== Protein content of tibialis anterior muscle from wild-type female mice [1-394 of 1974] ==

Tibialis anterior, a fast-twitch hindlimb muscle, was taken from 3-month-old female wild-type mice, littermates of Mustn1 knockouts, pulverized whole and analysed by label-free data-independent mass spectrometry with repeated injections of each sample.

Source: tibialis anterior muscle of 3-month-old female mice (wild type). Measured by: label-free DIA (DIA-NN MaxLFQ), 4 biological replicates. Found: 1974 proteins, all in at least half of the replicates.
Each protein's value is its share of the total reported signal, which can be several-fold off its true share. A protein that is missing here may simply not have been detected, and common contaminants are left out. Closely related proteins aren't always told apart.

1. Acta1 – Actin, alpha skeletal muscle: 10%
2. Pvalb – Parvalbumin alpha: 6.9%
3. Ckm – Creatine kinase M-type: 5.5%
4. Myl1 – Myosin light chain 1/3, skeletal muscle isoform: 5.2%
5. Myh4 – Myosin-4: 4.1%
6. Aldoa – Fructose-bisphosphate aldolase A: 3.1%
7. Gapdh – Glyceraldehyde-3-phosphate dehydrogenase: 2.5%
8. Tpm1 – Tropomyosin alpha-1 chain: 2%
9. Slc25a4 – ADP/ATP translocase 1: 1.7%
10. Tpm2 – Tropomyosin beta chain: 1.6%
11. Tnnc2 – Troponin C, skeletal muscle: 1.5%
12. Tpi1 – Triosephosphate isomerase: 1.5%
13. Atp2a1 – Sarcoplasmic/endoplasmic reticulum calcium ATPase 1: 1.4%
14. Tnnt3 – Troponin T, fast skeletal muscle: 1.1%
15. Ca3 – Carbonic anhydrase 3: 1.1%
16. Myh1 – Myosin-1: 1%
17. Casq1 – Calsequestrin-1: 0.94%
18. Pkm – Pyruvate kinase PKM: 0.93%
19. Eno3 – Beta-enolase: 0.91%
20. Pygm – Glycogen phosphorylase, muscle form: 0.77%
21. Mb – Myoglobin: 0.75%
22. Myh7 – Myosin-7: 0.74%
23. Atp5f1a – ATP synthase F(1) complex subunit alpha, mitochondrial: 0.71%
24. Hbbt1 – Beta-globin: 0.69%
25. Tnni2 – Troponin I, fast skeletal muscle: 0.68%
26. haemaglobin – Isoform of P01942, Alpha globin 1: 0.63%
27. Actn3 – Alpha-actinin-3: 0.55%
28. Ckmt2 – Creatine kinase S-type, mitochondrial: 0.53%
29. Aco2 – Aconitate hydratase, mitochondrial: 0.51%
30. Col1a1 – Collagen alpha-1(I) chain: 0.49%
31. Ak1 – Adenylate kinase isoenzyme 1: 0.47%
32. Ldha – L-lactate dehydrogenase A chain: 0.45%
33. Col1a2 – Collagen alpha-2(I) chain: 0.44%
34. Pgam2 – Phosphoglycerate mutase 2: 0.41%
35. Atp5f1b – ATP synthase F(1) complex catalytic subunit beta, mitochondrial: 0.41%
36. Myom2 – Myomesin 2: 0.4%
37. Pgk1 – Phosphoglycerate kinase 1: 0.39%
38. Pfkm – ATP-dependent 6-phosphofructokinase, muscle type: 0.38%
39. Ttn – Titin: 0.38%
40. Mdh2 – Malate dehydrogenase, mitochondrial: 0.37%
41. Mybpc2 – Myosin-binding protein C, fast-type: 0.34%
42. Eef1a2 – Elongation factor 1-alpha 2: 0.33%
43. Alb – Albumin: 0.32%
44. Actn2 – Alpha-actinin-2: 0.32%
45. Myh2 – Myosin-2: 0.32%
46. Ldb3 – LIM domain-binding protein 3: 0.3%
47. H2ac20/Hist2h2aa1/H2ac25/… – Histone H2A type 2-C: 0.28%
48. Cox7a1 – Cytochrome c oxidase subunit 7A1, mitochondrial: 0.28%
49. Fabp3 – Fatty acid-binding protein, heart: 0.24%
50. Neb – Protein Neb: 0.24%
51. Mdh1 – Malate dehydrogenase, cytoplasmic: 0.24%
52. Myoz1 – Myozenin-1: 0.24%
53. Srl – Sarcalumenin: 0.23%
54. Actg1 – Actin, cytoplasmic 2: 0.23%
55. Got1 – Aspartate aminotransferase, cytoplasmic: 0.22%
56. Cs – Citrate synthase, mitochondrial: 0.2%
57. Rps27a – Ubiquitin-ribosomal protein eS31 fusion protein: 0.2%
58. Hspa8 – Heat shock cognate 71 kDa protein: 0.19%
59. Eno1 – Alpha-enolase: 0.19%
60. Rtn2 – Reticulon-2: 0.19%
61. Actbl2 – Beta-actin-like protein 2: 0.18%
62. Pdlim5 – PDZ and LIM domain protein 5: 0.18%
63. Pgm1 – Phosphoglucomutase-1: 0.18%
64. Pdha1 – Pyruvate dehydrogenase E1 component subunit alpha, somatic form, mitochondrial: 0.18%
65. Cycs – Cytochrome c, somatic: 0.17%
66. Atp5pd – ATP synthase peripheral stalk subunit d, mitochondrial: 0.17%
67. Myl3 – Myosin light chain 3: 0.16%
68. Myom1 – Myomesin-1: 0.16%
69. Gpd1 – Glycerol-3-phosphate dehydrogenase [NAD(+)], cytoplasmic: 0.16%
70. Atp5f1c – ATP synthase F(1) complex subunit gamma, mitochondrial: 0.16%
71. Cox5a – Cytochrome c oxidase subunit 5A, mitochondrial: 0.15%
72. Slc25a3 – Solute carrier family 25 member 3: 0.15%
73. Gpi – Glucose-6-phosphate isomerase: 0.15%
74. Hspb6 – Heat shock protein beta-6: 0.14%
75. Cox4i1 – Cytochrome c oxidase subunit 4 isoform 1, mitochondrial: 0.14%
76. H4c1 – Histone H4: 0.14%
77. Nme1 – Nucleoside diphosphate kinase A: 0.14%
78. Pdlim7 – PDZ and LIM domain protein 7: 0.14%
79. Tubb4b – Tubulin beta-4B chain: 0.13%
80. Idh3a – Isocitrate dehydrogenase [NAD] subunit alpha, mitochondrial: 0.13%
81. Uqcrc1 – Cytochrome b-c1 complex subunit 1, mitochondrial: 0.13%
82. Mtco2 – Cytochrome c oxidase subunit 2: 0.13%
83. Sod1 – Superoxide dismutase [Cu-Zn]: 0.13%
84. Got2 – Aspartate aminotransferase, mitochondrial: 0.13%
85. Aldoart1 – Fructose-bisphosphate aldolase: 0.13%
86. Ndufs4 – NADH dehydrogenase [ubiquinone] iron-sulfur protein 4, mitochondrial: 0.13%
87. Mybpc1 – Isoform of D3YU50, Protein Mybpc1: 0.13%
88. Ampd1 – AMP deaminase 1: 0.12%
89. Ogdh – 2-oxoglutarate dehydrogenase complex component E1: 0.12%
90. Atp5pb – ATP synthase peripheral stalk subunit b, mitochondrial: 0.12%
91. H2bc7/H2bc3/H2bc12/… – Histone H2B type 1-F/J/L: 0.12%
92. Atp5po – ATP synthase peripheral stalk subunit OSCP, mitochondrial: 0.11%
93. Dbi – Acyl-CoA-binding protein: 0.11%
94. Uqcrc2 – Cytochrome b-c1 complex subunit 2, mitochondrial: 0.11%
95. Cox6b1 – Cytochrome c oxidase subunit 6B1: 0.11%
96. Eci1 – Enoyl-CoA delta isomerase 1, mitochondrial: 0.11%
97. Cox6c – Cytochrome c oxidase subunit 6C: 0.1%
98. Suclg1 – Succinate--CoA ligase [ADP/GDP-forming] subunit alpha, mitochondrial: 0.1%
99. Idh2 – Isocitrate dehydrogenase [NADP], mitochondrial: 0.098%
100. Ndufv2 – NADH dehydrogenase [ubiquinone] flavoprotein 2, mitochondrial: 0.096%
101. Hsp90ab1 – Heat shock protein HSP 90-beta: 0.094%
102. Calm1 – Calmodulin: 0.092%
103. Vdac1 – Non-selective voltage-gated ion channel VDAC1: 0.091%
104. Ndufc2 – NADH dehydrogenase [ubiquinone] 1 subunit C2: 0.09%
105. Ndufa4 – Cytochrome c oxidase subunit NDUFA4: 0.088%
106. Capza2 – F-actin-capping protein subunit alpha-2: 0.087%
107. Pebp1 – Phosphatidylethanolamine-binding protein 1: 0.087%
108. Cyc1 – Cytochrome c1, heme protein, mitochondrial: 0.086%
109. Hadhb – Trifunctional enzyme subunit beta, mitochondrial: 0.083%
110. Agl – Protein Agl: 0.083%
111. Trim72 – Tripartite motif-containing protein 72: 0.082%
112. Des – Desmin: 0.08%
113. Park7 – Parkinson disease protein 7 homolog: 0.079%
114. Flnc – Filamin-C: 0.078%
115. Ugp2 – UTP--glucose-1-phosphate uridylyltransferase: 0.078%
116. Myoz3 – Myozenin-3: 0.077%
117. Tf – Serotransferrin: 0.076%
118. Cryab – Alpha-crystallin B chain: 0.076%
119. Uqcrfs1 – Cytochrome b-c1 complex subunit Rieske, mitochondrial: 0.075%
120. Prdx5 – Peroxiredoxin-5, mitochondrial: 0.075%
121. Nme2 – Nucleoside diphosphate kinase B: 0.073%
122. Fhl1 – Four and a half LIM domains protein 1: 0.073%
123. Atp5pf – ATP synthase peripheral stalk subunit F6, mitochondrial: 0.073%
124. Fh – Fumarate hydratase, mitochondrial: 0.072%
125. Acadvl – Very long-chain specific acyl-CoA dehydrogenase, mitochondrial: 0.072%
126. Anxa6 – Annexin A6: 0.071%
127. Uqcrh – Cytochrome b-c1 complex subunit 6, mitochondrial: 0.071%
128. Gatd3 – Glutamine amidotransferase-like class 1 domain-containing protein 3, mitochondrial: 0.069%
129. Etfb – Electron transfer flavoprotein subunit beta: 0.069%
130. Sucla2 – Succinate--CoA ligase [ADP-forming] subunit beta, mitochondrial: 0.067%
131. Slc25a12 – Electrogenic aspartate/glutamate antiporter SLC25A12, mitochondrial: 0.067%
132. Acadl – Long-chain specific acyl-CoA dehydrogenase, mitochondrial: 0.067%
133. Flna – Filamin-A: 0.066%
134. Ndufs2 – NADH dehydrogenase [ubiquinone] iron-sulfur protein 2, mitochondrial: 0.066%
135. Eif5a – Eukaryotic translation initiation factor 5A-1: 0.063%
136. Ndufs3 – NADH dehydrogenase [ubiquinone] iron-sulfur protein 3, mitochondrial: 0.062%
137. Atp5mf – ATP synthase F(0) complex subunit f, mitochondrial: 0.061%
138. Ndrg2 – Protein NDRG2: 0.061%
139. Hspe1 – 10 kDa heat shock protein, mitochondrial: 0.061%
140. Uqcrq – Cytochrome b-c1 complex subunit 8: 0.06%
141. Gstm2 – Glutathione S-transferase Mu 2: 0.06%
142. Ndufa8 – NADH dehydrogenase [ubiquinone] 1 alpha subcomplex subunit 8: 0.059%
143. Idh3b – Isocitrate dehydrogenase: 0.059%
144. Myot – Myotilin: 0.059%
145. Ndufb6 – NADH dehydrogenase [ubiquinone] 1 beta subcomplex subunit 6: 0.058%
146. Serpina1a – Alpha-1-antitrypsin 1-1: 0.058%
147. Slc25a11 – Mitochondrial 2-oxoglutarate/malate carrier protein: 0.058%
148. Dld – Dihydrolipoyl dehydrogenase, mitochondrial: 0.058%
149. Hspb1 – Heat shock protein beta-1: 0.057%
150. Tuba4a – Tubulin alpha-4A chain: 0.057%
151. Adss1 – Adenylosuccinate synthetase isozyme 1: 0.057%
152. Akr1b1 – Aldo-keto reductase family 1 member B1: 0.057%
153. Ndufa9 – NADH dehydrogenase [ubiquinone] 1 alpha subcomplex subunit 9, mitochondrial: 0.057%
154. Cisd1 – CDGSH iron-sulfur domain-containing protein 1: 0.056%
155. Sdha – Succinate dehydrogenase [ubiquinone] flavoprotein subunit, mitochondrial: 0.055%
156. Vapa – Vesicle-associated membrane protein-associated protein A: 0.054%
157. Uqcrb – Cytochrome b-c1 complex subunit 7: 0.054%
158. Ndufs1 – NADH-ubiquinone oxidoreductase 75 kDa subunit, mitochondrial: 0.053%
159. Ndufa2 – NADH dehydrogenase [ubiquinone] 1 alpha subcomplex subunit 2: 0.052%
160. Sdhb – Succinate dehydrogenase [ubiquinone] iron-sulfur subunit, mitochondrial: 0.052%
161. Gstp1 – Glutathione S-transferase P 1: 0.052%
162. Cacna1s – Voltage-dependent L-type calcium channel subunit alpha-1S: 0.051%
163. Tmod1 – Tropomodulin-1: 0.05%
164. Prdx3 – Thioredoxin-dependent peroxide reductase, mitochondrial: 0.05%
165. Ndufv1 – NADH dehydrogenase [ubiquinone] flavoprotein 1, mitochondrial: 0.05%
166. Acaa2 – 3-ketoacyl-CoA thiolase, mitochondrial: 0.05%
167. Lama2 – Laminin subunit alpha-2: 0.049%
168. Cox6a2 – Cytochrome c oxidase subunit 6A2, mitochondrial: 0.048%
169. Jph2 – Junctophilin-2: 0.048%
170. Mtco1 – Cytochrome c oxidase subunit 1: 0.048%
171. Mif – Macrophage migration inhibitory factor: 0.048%
172. Decr1 – 2,4-dienoyl-CoA reductase [(3E)-enoyl-CoA-producing], mitochondrial: 0.048%
173. Coq9 – Ubiquinone biosynthesis protein COQ9, mitochondrial: 0.048%
174. Sdhc – Succinate dehydrogenase cytochrome b560 subunit, mitochondrial: 0.047%
175. Hhatl – Protein-cysteine N-palmitoyltransferase HHAT-like protein: 0.047%
176. Hadha – Trifunctional enzyme subunit alpha, mitochondrial: 0.046%
177. Ywhae – 14-3-3 protein epsilon: 0.046%
178. Ndufa12 – NADH dehydrogenase [ubiquinone] 1 alpha subcomplex subunit 12: 0.046%
179. Hspd1 – 60 kDa heat shock protein, mitochondrial: 0.046%
180. Uqcr10 – Cytochrome b-c1 complex subunit 9: 0.045%
181. Plec – Plectin: 0.045%
182. Cmpk1 – UMP-CMP kinase: 0.045%
183. Dlat – Dihydrolipoyllysine-residue acetyltransferase component of pyruvate dehydrogenase complex, mitochondrial: 0.045%
184. Phb2 – Prohibitin-2: 0.044%
185. Prps1 – Ribose-phosphate pyrophosphokinase 1: 0.044%
186. Gys1 – Glycogen [starch] synthase, muscle: 0.044%
187. Sypl2 – Synaptophysin-like protein 2: 0.044%
188. Pdhb – Pyruvate dehydrogenase E1 component subunit beta, mitochondrial: 0.044%
189. Myh13 – Protein Myh13: 0.044%
190. Ndufs7 – NADH dehydrogenase [ubiquinone] iron-sulfur protein 7, mitochondrial: 0.043%
191. Sar1b – Small COPII coat GTPase SAR1B: 0.043%
192. Col6a1 – Collagen alpha-1(VI) chain: 0.043%
193. Klhl41 – Kelch-like protein 41: 0.043%
194. Etfa – Electron transfer flavoprotein subunit alpha, mitochondrial: 0.043%
195. Synpo2 – Synaptopodin-2: 0.042%
196. Ryr1 – Ryanodine receptor 1: 0.042%
197. Vdac2 – Non-selective voltage-gated ion channel VDAC2: 0.042%
198. Prdx1 – Peroxiredoxin-1: 0.041%
199. Dcn – Decorin: 0.041%
200. Lgals1 – Galectin-1: 0.041%
201. Glo1 – Lactoylglutathione lyase: 0.041%
202. Sh3bgr – SH3 domain-binding glutamic acid-rich protein: 0.04%
203. Sod2 – Superoxide dismutase [Mn], mitochondrial: 0.04%
204. Pdlim3 – PDZ and LIM domain protein 3: 0.04%
205. Hint1 – Adenosine 5'-monophosphoramidase HINT1: 0.04%
206. Actg2 – Actin, gamma-enteric smooth muscle: 0.04%
207. Dlst – Dihydrolipoyllysine-residue succinyltransferase component of 2-oxoglutarate dehydrogenase complex, mitochondrial: 0.04%
208. Ndufb4 – NADH dehydrogenase [ubiquinone] 1 beta subcomplex subunit 4: 0.039%
209. Rplp0 – Large ribosomal subunit protein uL10: 0.038%
210. Atp1a2 – Sodium/potassium-transporting ATPase subunit alpha-2: 0.038%
211. Apobec2 – C->U-editing enzyme APOBEC-2: 0.038%
212. Ube2l3 – Ubiquitin-conjugating enzyme E2 L3: 0.038%
213. Eef2 – Elongation factor 2: 0.037%
214. Nipsnap2 – Protein NipSnap homolog 2: 0.037%
215. Cpt1b – Carnitine O-palmitoyltransferase 1, muscle isoform: 0.037%
216. Atp5mg – ATP synthase F(0) complex subunit g, mitochondrial: 0.037%
217. Rtn4 – Reticulon-4: 0.036%
218. Mt-Cyb – Cytochrome b: 0.036%
219. Mthfd1 – C-1-tetrahydrofolate synthase, cytoplasmic: 0.036%
220. Hnrnpa0 – Heterogeneous nuclear ribonucleoprotein A0: 0.036%
221. Obscn – Obscurin: 0.035%
222. H3-5/H3c1/H3c2/… – Histone H3.3C: 0.035%
223. Acaa1a – 3-ketoacyl-CoA thiolase A, peroxisomal: 0.035%
224. Vdac3 – Non-selective voltage-gated ion channel VDAC3: 0.035%
225. Fabp4 – Fatty acid-binding protein, adipocyte: 0.035%
226. Tpt1 – Translationally-controlled tumor protein: 0.034%
227. Cfl2 – Cofilin-2: 0.034%
228. Gstm1 – Glutathione S-transferase Mu 1: 0.034%
229. Acsl1 – Long-chain-fatty-acid--CoA ligase 1: 0.033%
230. Atp5mk – ATP synthase F(0) complex subunit k, mitochondrial: 0.033%
231. Bsg – Basigin: 0.033%
232. Ndufa7 – NADH dehydrogenase [ubiquinone] 1 alpha subcomplex subunit 7: 0.033%
233. Ndufa10 – NADH dehydrogenase [ubiquinone] 1 alpha subcomplex subunit 10, mitochondrial: 0.033%
234. Bin1 – Myc box-dependent-interacting protein 1: 0.033%
235. Adsl – Adenylosuccinate lyase: 0.033%
236. Nek7 – Serine/threonine-protein kinase Nek7: 0.032%
237. Cacna2d1 – Voltage-dependent calcium channel subunit alpha-2/delta-1: 0.032%
238. Eif4a2 – Eukaryotic initiation factor 4A-II: 0.032%
239. Ube2n – Ubiquitin-conjugating enzyme E2 N: 0.032%
240. Actn1 – Alpha-actinin-1: 0.032%
241. Ndufa13 – NADH dehydrogenase [ubiquinone] 1 alpha subcomplex subunit 13: 0.031%
242. Atp5mj – ATP synthase F(0) complex subunit j, mitochondrial: 0.031%
243. Tmod4 – Tropomodulin-4: 0.031%
244. Coq8a – Atypical kinase COQ8A, mitochondrial: 0.031%
245. Mybph – Myosin-binding protein H: 0.031%
246. Acadm – Medium-chain specific acyl-CoA dehydrogenase, mitochondrial: 0.031%
247. Ndufs6 – NADH dehydrogenase [ubiquinone] iron-sulfur protein 6, mitochondrial: 0.031%
248. Timm44 – Mitochondrial import inner membrane translocase subunit TIM44: 0.031%
249. Hadh – Hydroxyacyl-coenzyme A dehydrogenase, mitochondrial: 0.03%
250. Idh3g – Isocitrate dehydrogenase [NAD] subunit gamma 1, mitochondrial: 0.03%
251. Mylk2 – Myosin light chain kinase 2, skeletal/cardiac muscle: 0.03%
252. Ndufs8 – NADH dehydrogenase [ubiquinone] iron-sulfur protein 8, mitochondrial: 0.03%
253. Smyd1 – Histone-lysine N-methyltransferase Smyd1: 0.03%
254. Jsrp1 – Junctional sarcoplasmic reticulum protein 1: 0.03%
255. Atp5me – ATP synthase F(0) complex subunit e, mitochondrial: 0.03%
256. Apoo – MICOS complex subunit Mic26: 0.029%
257. Ptrh2 – Peptidyl-tRNA hydrolase 2, mitochondrial: 0.029%
258. Ckmt1 – Creatine kinase U-type, mitochondrial: 0.029%
259. Hmgb1 – High mobility group protein B1: 0.029%
260. Macrod1 – ADP-ribose glycohydrolase MACROD1: 0.029%
261. Fmod – Fibromodulin: 0.029%
262. Rpl7a – Large ribosomal subunit protein eL8: 0.028%
263. Gpd2 – Glycerol-3-phosphate dehydrogenase, mitochondrial: 0.028%
264. Cox5b – Cytochrome c oxidase subunit 5B, mitochondrial: 0.027%
265. Atp5f1d – ATP synthase F(1) complex subunit delta, mitochondrial: 0.027%
266. Ppia – Peptidyl-prolyl cis-trans isomerase A: 0.027%
267. Vim – Vimentin: 0.027%
268. Ndufb8 – NADH dehydrogenase [ubiquinone] 1 beta subcomplex subunit 8, mitochondrial: 0.027%
269. Tecr – Very-long-chain enoyl-CoA reductase: 0.026%
270. Vapb – Vesicle-associated membrane protein-associated protein B: 0.026%
271. Immt – MICOS complex subunit Mic60: 0.026%
272. Txn – Thioredoxin: 0.026%
273. Col6a3 – Protein Col6a3: 0.026%
274. Prdx6 – Peroxiredoxin-6: 0.026%
275. Rdx – Radixin: 0.025%
276. Padi2 – Protein-arginine deiminase type-2: 0.025%
277. Trdn – Triadin: 0.025%
278. Ogn – Mimecan: 0.025%
279. Cav1 – Caveolin-1: 0.025%
280. Rpl7 – Large ribosomal subunit protein uL30: 0.025%
281. Col6a2 – Collagen alpha-2(VI) chain: 0.024%
282. Hk2 – Hexokinase-2: 0.024%
283. Cpt2 – Carnitine O-palmitoyltransferase 2, mitochondrial: 0.024%
284. Aqp1 – Aquaporin-1: 0.024%
285. Cavin1 – Caveolae-associated protein 1: 0.024%
286. Serpina1d – Alpha-1-antitrypsin 1-4: 0.024%
287. Pdp1 – [Pyruvate dehydrogenase [acetyl-transferring]]-phosphatase 1, mitochondrial: 0.024%
288. Gdi2 – Rab GDP dissociation inhibitor beta: 0.024%
289. Lum – Lumican: 0.023%
290. Ndufb5 – NADH dehydrogenase [ubiquinone] 1 beta subcomplex subunit 5, mitochondrial: 0.023%
291. Hsd17b10 – 3-hydroxyacyl-CoA dehydrogenase type-2: 0.023%
292. Gbe1 – 1,4-alpha-glucan-branching enzyme: 0.023%
293. Cox7c – Cytochrome c oxidase subunit 7C, mitochondrial: 0.023%
294. Arl6ip5 – PRA1 family protein 3: 0.023%
295. Tufm – Elongation factor Tu, mitochondrial: 0.023%
296. Prdx2 – Peroxiredoxin-2: 0.023%
297. Acads – Short-chain specific acyl-CoA dehydrogenase, mitochondrial: 0.023%
298. Rps18 – Small ribosomal subunit protein uS13: 0.023%
299. Tpm3 – Tropomyosin alpha-3 chain: 0.022%
300. Ahnak – Protein Ahnak: 0.022%
301. Slc25a5 – ADP/ATP translocase 2: 0.022%
302. Mtch2 – Mitochondrial carrier homolog 2: 0.022%
303. Ppp2r1a – Serine/threonine-protein phosphatase 2A 65 kDa regulatory subunit A alpha isoform: 0.022%
304. Acyp2 – Acylphosphatase-2: 0.022%
305. Acat1 – Acetyl-CoA acetyltransferase, mitochondrial: 0.022%
306. P4hb – Protein disulfide-isomerase: 0.022%
307. Ndufv3 – NADH dehydrogenase [ubiquinone] flavoprotein 3, mitochondrial: 0.022%
308. Hspa9 – Stress-70 protein, mitochondrial: 0.022%
309. Ran – GTP-binding nuclear protein Ran: 0.022%
310. Capzb – F-actin-capping protein subunit beta: 0.021%
311. Snta1 – Alpha-1-syntrophin: 0.021%
312. Etfdh – Electron transfer flavoprotein-ubiquinone oxidoreductase, mitochondrial: 0.021%
313. Asph – Aspartyl/asparaginyl beta-hydroxylase: 0.021%
314. Aldh6a1 – Methylmalonate-semialdehyde/malonate-semialdehyde dehydrogenase [acylating], mitochondrial: 0.021%
315. Fitm1 – Fat storage-inducing transmembrane protein 1: 0.021%
316. Fkbp3 – Peptidyl-prolyl cis-trans isomerase FKBP3: 0.021%
317. Rps4x – Small ribosomal subunit protein eS4: 0.021%
318. Tmem38a – Trimeric intracellular cation channel type A: 0.021%
319. Tcap – Telethonin: 0.021%
320. Ndufs5 – NADH dehydrogenase [ubiquinone] iron-sulfur protein 5: 0.021%
321. Apoa1 – Apolipoprotein A-I: 0.021%
322. Phpt1 – 14 kDa phosphohistidine phosphatase: 0.021%
323. Rpl27a – Large ribosomal subunit protein uL15: 0.021%
324. Nnt – NAD(P) transhydrogenase, mitochondrial: 0.02%
325. Ndufb9 – NADH dehydrogenase [ubiquinone] 1 beta subcomplex subunit 9: 0.02%
326. Glud1 – Glutamate dehydrogenase 1, mitochondrial: 0.02%
327. Serpina3k – Serine protease inhibitor A3K: 0.02%
328. Hspb2 – Heat shock protein beta-2: 0.02%
329. Ywhaz – 14-3-3 protein zeta/delta: 0.02%
330. Naca – Nascent polypeptide-associated complex subunit alpha, muscle-specific form: 0.02%
331. Eef1g – Elongation factor 1-gamma: 0.019%
332. Psmc1 – 26S proteasome regulatory subunit 4: 0.019%
333. Mtnd1 – NADH-ubiquinone oxidoreductase chain 1: 0.019%
334. Banf1 – Barrier-to-autointegration factor: 0.019%
335. Esd – S-formylglutathione hydrolase: 0.019%
336. Fhl3 – Four and a half LIM domains protein 3: 0.019%
337. Nid1 – Nidogen-1: 0.019%
338. Fkbp1a – Peptidyl-prolyl cis-trans isomerase FKBP1A: 0.019%
339. Ahsg – Alpha-2-HS-glycoprotein: 0.019%
340. Aifm1 – Apoptosis-inducing factor 1, mitochondrial: 0.018%
341. Hspg2 – Basement membrane-specific heparan sulfate proteoglycan core protein: 0.018%
342. Vcl – Vinculin: 0.018%
343. Cdh13 – Cadherin-13: 0.018%
344. Ldhb – L-lactate dehydrogenase B chain: 0.018%
345. Vcp – Transitional endoplasmic reticulum ATPase: 0.018%
346. Aldh2 – Aldehyde dehydrogenase, mitochondrial: 0.018%
347. Hibch – 3-hydroxyisobutyryl-CoA hydrolase, mitochondrial: 0.018%
348. Rplp2 – Large ribosomal subunit protein P2: 0.018%
349. Prdx4 – Peroxiredoxin-4: 0.018%
350. Hibadh – 3-hydroxyisobutyrate dehydrogenase, mitochondrial: 0.018%
351. H1-0 – Histone H1.0: 0.018%
352. Ndufa3 – NADH dehydrogenase [ubiquinone] 1 alpha subcomplex subunit 3: 0.018%
353. Gyg – Isoform of Q9R062, Glycogenin-1: 0.018%
354. Phkg1 – Phosphorylase b kinase gamma catalytic chain, skeletal muscle/heart isoform: 0.018%
355. Hspa5 – Endoplasmic reticulum chaperone BiP: 0.017%
356. Phkb – Phosphorylase b kinase regulatory subunit beta: 0.017%
357. Rpn1 – Dolichyl-diphosphooligosaccharide--protein glycosyltransferase subunit 1: 0.017%
358. Esyt2 – Extended synaptotagmin-2: 0.017%
359. Atp1b1 – Sodium/potassium-transporting ATPase subunit beta-1: 0.017%
360. Rpl13 – Large ribosomal subunit protein eL13: 0.017%
361. Calu – Calumenin: 0.017%
362. Crat – Carnitine O-acetyltransferase: 0.017%
363. Camk2a – Calcium/calmodulin-dependent protein kinase type II subunit alpha: 0.017%
364. Unc45b – Protein unc-45 homolog B: 0.017%
365. Ndufb10 – NADH dehydrogenase [ubiquinone] 1 beta subcomplex subunit 10: 0.017%
366. Mpz – Myelin protein P0: 0.017%
367. Speg – Striated muscle-specific serine/threonine-protein kinase: 0.017%
368. Calr – Calreticulin: 0.017%
369. Selenbp1 – Methanethiol oxidase: 0.017%
370. Ctsd – Cathepsin D: 0.017%
371. Gm10110 – Isoform of Q6PHQ9, Polyadenylate-binding protein: 0.017%
372. Ank1 – Ankyrin-1: 0.017%
373. Myl6 – Myosin light polypeptide 6: 0.017%
374. Col4a1 – Collagen alpha-1(IV) chain: 0.017%
375. Arpp19 – cAMP-regulated phosphoprotein 19: 0.016%
376. Cops6 – COP9 signalosome complex subunit 6: 0.016%
377. Eppk1 – Epiplakin: 0.016%
378. Rps7 – Small ribosomal subunit protein eS7: 0.016%
379. Ndufa5 – NADH dehydrogenase [ubiquinone] 1 alpha subcomplex subunit 5: 0.016%
380. Rps15a – Small ribosomal subunit protein uS8: 0.016%
381. Dars1 – Aspartate--tRNA ligase, cytoplasmic: 0.016%
382. H1-4 – Histone H1.4: 0.016%
383. Cacnb1 – Voltage-dependent L-type calcium channel subunit beta-1: 0.016%
384. Eif4e – Eukaryotic translation initiation factor 4E: 0.016%
385. Ube2v2 – Ubiquitin-conjugating enzyme E2 variant 2: 0.016%
386. Pdcd5 – Programmed cell death protein 5: 0.016%
387. C1qbp – Complement component 1 Q subcomponent-binding protein, mitochondrial: 0.016%
388. Phb1 – Prohibitin 1: 0.016%
389. Pzp – Pregnancy zone protein: 0.016%
390. Pccb – Propionyl-CoA carboxylase beta chain, mitochondrial: 0.016%
391. Cmya5 – Cardiomyopathy-associated protein 5: 0.016%
392. Cd36 – Platelet glycoprotein 4: 0.016%
393. Lta4h – Leukotriene A-4 hydrolase: 0.015%
394. Rab10 – Ras-related protein Rab-10: 0.015%

Fast-fibre proteins dominate: myosin-4 and myosin-1, fast troponins T, I and C, alpha-actinin-3 and parvalbumin, alongside creatine kinase and glycolytic enzymes such as aldolase A, GAPDH and triosephosphate isomerase. Haemoglobin and albumin reflect blood in the tissue, and type I collagen chains come from the connective tissue sheaths.